Caenorhabditis elegans eps-8 – SH3 domain-containing protein [A0A4V6M3U0]

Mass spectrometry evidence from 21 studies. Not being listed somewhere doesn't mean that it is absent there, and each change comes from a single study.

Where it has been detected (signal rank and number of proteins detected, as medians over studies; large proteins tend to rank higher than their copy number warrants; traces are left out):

intestine | #310 of 2100 (1 study)
young adult | #640 of 3000 (2 studies, 590 to 680)
whole animal | #900 of 5000 (3 studies, 680 to 1400)
whole organism | #1000 of 3800 (7 studies, 260 to 1700)
L4 larva | #680 of 1700 (1 study)
whole body | #1300 of 5100 (4 studies, 1100 to 1700)
adult worm | #1300 of 2100 (1 study)
larva | #1800 of 3300 (1 study)
dauer larva | #1800 of 3100 (1 study)

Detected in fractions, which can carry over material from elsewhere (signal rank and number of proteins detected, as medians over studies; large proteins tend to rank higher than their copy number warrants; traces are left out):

whole animal, insoluble fraction | #1000 of 3900 (1 study)

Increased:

mobility class C vs mobility class A — single whole aged Caenorhabditis elegans worms — 1.5× (n=10)
mobility class C vs mobility class B — single whole aged Caenorhabditis elegans worms — 1.7× (n=10)
day 6 vs day 0, wild type — insoluble protein aggregates from Caenorhabditis elegans — 1.8× (n=3)
200 µg/mL silica nanoparticles vs water mock control — whole 4-day-old adult Caenorhabditis elegans EG1285 unc-47p::GFP GABAergic reporter worms — 1.8× (n=6)

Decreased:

GCN1 mutant vs wild type, young — polysome fraction of Caenorhabditis elegans — 2.7× (n=3)

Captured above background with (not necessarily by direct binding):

anti-Lys48-linked polyubiquitin IP vs anti-FLAG control IP — immunoprecipitates from wild-type Caenorhabditis elegans at day 5 of adulthood — 2.8× (n=3)
TurboID::PRG-1 pull-down vs TurboID::PIE-1 3'UTR control — TurboID proximity-labelling pull-downs from adult Caenorhabditis elegans — 3.5× (n=3)

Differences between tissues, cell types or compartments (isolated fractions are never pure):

gonad vs intestine, single-worm tissue — Caenorhabditis elegans — quantified only in intestine, 1 worm (n=6)
gonad vs intestine, tissue pooled from five worms — Caenorhabditis elegans — quantified only in intestine, 5 worms (n=4)
gonad vs intestine — Caenorhabditis elegans — quantified only in intestine (n=3)